**WDR48 – WD repeat-containing protein 48, Gallus gallus**

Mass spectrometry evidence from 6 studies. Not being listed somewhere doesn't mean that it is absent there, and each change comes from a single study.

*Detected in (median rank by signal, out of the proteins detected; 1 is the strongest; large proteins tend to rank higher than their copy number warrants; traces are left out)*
- DT40 cells; rank 2700 of 6100 (1 study)
- brain; rank 3100 of 6300 (1 study)
- bursa of Fabricius (Gallus gallus with Reticuloendotheliosis virus); rank 3100 of 5600 (1 study)
- liver; rank 3300 of 5300 (1 study)
- midbrain; rank 3600 of 5800 (1 study)

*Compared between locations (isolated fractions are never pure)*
- Gallus gallus embryo cells | migrasomes (collagen) vs cell body | 1.9x higher (n=3)